SM 44:0

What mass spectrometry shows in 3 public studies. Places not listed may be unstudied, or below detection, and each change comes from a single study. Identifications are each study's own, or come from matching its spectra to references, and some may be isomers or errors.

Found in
- sciatic nerve (Mus musculus); 2 studies
- blood plasma (Mus musculus); 2 studies
- Huh7 cells (Homo sapiens); 1 study
- Huh-7 Lok cells (Homo sapiens); 1 study
- kidney (Mus musculus); 1 study
- retina (Mus musculus); 1 study
- dorsal root ganglion (Mus musculus); 1 study